# PE O-40:10

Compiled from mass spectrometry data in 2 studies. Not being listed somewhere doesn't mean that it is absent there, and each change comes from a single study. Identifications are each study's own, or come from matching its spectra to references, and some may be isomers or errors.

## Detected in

• HEK293 cells (Homo sapiens) [1 study]
• brain (Mus musculus) [1 study]
• brown adipose tissue (Mus musculus) [1 study]
• eye (Mus musculus) [1 study]
• skeletal muscle (Mus musculus) [1 study]
• white adipose tissue (Mus musculus) [1 study]
• heart (Mus musculus) [1 study]